# TG 14:0_15:0_16:1

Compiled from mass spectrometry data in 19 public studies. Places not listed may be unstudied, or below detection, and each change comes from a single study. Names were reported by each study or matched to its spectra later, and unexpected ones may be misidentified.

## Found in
• left ventricle (Homo sapiens)	2 studies
• MIA PaCa-2 cells (Homo sapiens)	2 studies
• skeletal muscle (Danio rerio)	1 study
• head (Drosophila melanogaster)	1 study
• 22Rv1 cells (Homo sapiens)	1 study
• bone (Homo sapiens)	1 study
• superior frontal grey matter (Homo sapiens)	1 study
• superior frontal white matter (Homo sapiens)	1 study
• superior parietal grey matter (Homo sapiens)	1 study
• superior parietal white matter (Homo sapiens)	1 study
• HCT116 spheroids (Homo sapiens)	1 study
• HT-29 spheroids (Homo sapiens)	1 study
• blood plasma (Homo sapiens)	1 study
• PANC-1 cells (Homo sapiens)	1 study
• ear skin (Mus musculus)	1 study
• kidney (Mus musculus)	1 study
• skeletal muscle (Mus musculus)	1 study
• white adipose tissue (Mus musculus)	1 study
• blood serum (Mus musculus)	1 study
• adipose tissue (Mus musculus)	1 study
• inguinal adipose tissue (Mus musculus)	1 study
• perigonadal adipose tissue (Mus musculus)	1 study
• lung (Mus musculus)	1 study
• bone marrow myeloid cells (Mus musculus)	1 study
• perigonadal white adipose tissue (Mus musculus)	1 study
• blood plasma (Rattus norvegicus)	1 study